## Saccharomyces cerevisiae MDM30 (Mitochondrial distribution and morphology protein 30) [Q05930]

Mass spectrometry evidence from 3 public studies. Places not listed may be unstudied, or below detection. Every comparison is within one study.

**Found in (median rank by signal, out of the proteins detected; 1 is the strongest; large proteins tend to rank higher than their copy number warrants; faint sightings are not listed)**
cultured cells	rank 2300 of 5200 (2 studies, 1400 to 3300)

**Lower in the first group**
Saccharomyces cerevisiae cells | strain YSy764 vs wild-type BY4741, both in SCG medium | 2× (n=3)

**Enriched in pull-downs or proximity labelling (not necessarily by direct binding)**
anti-GFP pull-downs from Saccharomyces cerevisiae cells expressing GFP or GFP-Sgt1 | GFP-Sgt1 pull-down vs GFP alone, at 30 °C | 5.6× (n=4)
anti-GFP pull-downs from Saccharomyces cerevisiae cells expressing GFP or GFP-Sgt1 | GFP-Sgt1 pull-down vs GFP alone, after heat shock at 42 °C for 30 min | 4.9× (n=4)